Homo sapiens Uncharacterized protein (A0A3B3ITX4)

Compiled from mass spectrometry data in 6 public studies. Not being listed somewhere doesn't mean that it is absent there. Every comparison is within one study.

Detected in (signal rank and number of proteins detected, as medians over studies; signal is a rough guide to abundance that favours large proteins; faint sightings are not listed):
HepaRG cells — no. 400 of 2200 (1 study)
T-ALL cells — no. 1600 of 7500 (1 study)
mitral valve — no. 1300 of 3000 (1 study)
iPSC-derived astrocytes (Homo sapiens with JC polyomavirus) — no. 2200 of 7600 (1 study)
T24 cells — no. 2100 of 5700 (1 study)
GSC456 glioblastoma stem cells — no. 2800 of 7000 (1 study)